Immunoglobulin heavy variable 3-30 (IGHV3-30), Homo sapiens

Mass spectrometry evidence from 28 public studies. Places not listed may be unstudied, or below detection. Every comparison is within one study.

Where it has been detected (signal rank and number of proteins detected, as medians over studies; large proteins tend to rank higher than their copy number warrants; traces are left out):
- ovary  rank 170 of 2300 (1 study)
- blood plasma (Homo sapiens with Severe acute respiratory syndrome coronavirus 2)  rank 120 of 290 (1 study)
- sonicate fluid  rank 430 of 2700 (1 study)
- bronchoalveolar lavage fluid (Homo sapiens with Severe acute respiratory syndrome coronavirus 2)  rank 260 of 720 (1 study)
- fibroblastic foci  rank 710 of 2700 (1 study)
- honeycomb cyst airway  rank 830 of 3500 (1 study)
- placenta  rank 740 of 2500 (1 study)
- head and neck squamous cell carcinoma tumor  rank 1600 of 9200 (1 study)
- skeletal muscle fibers  rank 700 of 1700 (2 studies, 520 to 880)
- epithelium overlying fibroblastic foci  rank 860 of 2500 (1 study)
- appendix  rank 840 of 2000 (1 study)
- sputum  rank 580 of 960 (1 study)
- adrenal gland  rank 1200 of 3600 (1 study)
- bronchoalveolar lavage fluid  rank 1200 of 2800 (2 studies, 590 to 1800)
- nasal mucosa  rank 1500 of 4000 (1 study)
- tonsil  rank 1100 of 2200 (1 study)
- anus  rank 1200 of 2600 (1 study)
- pancreatic stroma  rank 1800 of 5300 (1 study)
- seminal vesicle  rank 1000 of 1800 (1 study)
- alveoli  rank 920 of 1400 (1 study)
- skeletal muscle  rank 1200 of 2000 (2 studies, 1200 to 1300)
- thyroid  rank 1300 of 1900 (1 study)
- pleura  rank 2300 of 5500 (1 study)
- small airway  rank 1600 of 2600 (1 study)
- exocrine pancreas parenchyma  rank 2500 of 5900 (1 study)
- lung  rank 3400 of 9800 (2 studies, 1200 to 5500)
- melanoma  rank 3500 of 7300 (1 study)
- oral squamous cell carcinoma  rank 2800 of 4600 (1 study)

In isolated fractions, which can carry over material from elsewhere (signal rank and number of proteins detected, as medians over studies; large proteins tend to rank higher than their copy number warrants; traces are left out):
- saliva, extracellular vesicles  rank 110 of 900 (2 studies, 53 to 160)
- wastewater, soluble fraction (Homo sapiens with Sus scrofa with Gallus gallus with Bos taurus with Rattus norvegicus with Mus musculus)  rank 180 of 620 (1 study)
- blood plasma, depleted of abundant proteins  rank 390 of 1600 (2 studies, 200 to 580)
- angular gyrus, sarkosyl-insoluble fraction  rank 1200 of 4000 (1 study)

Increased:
- severe calcific aortic stenosis vs non-stenotic controls [aortic valve tissue from human patients]: 1.6x (n=9)
- CKD stage 3 vs healthy controls [urine of adult people]: 6.3x (n=6)
- CKD stage 5 vs healthy controls [urine of adult people]: 5.2x (n=6)
- April vs December sampling [0.2 µm-filtered soluble fraction of 24-h composite wastewater from the inlets of 10 wastewater treatment plants in Catalonia]: 2.1x (n=10)

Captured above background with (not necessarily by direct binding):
- C5a peptidase pull-down vs GFP alone [Strep-Tactin pull-downs from pooled human saliva]: quantified only in C5AP (n=3, technical repeats)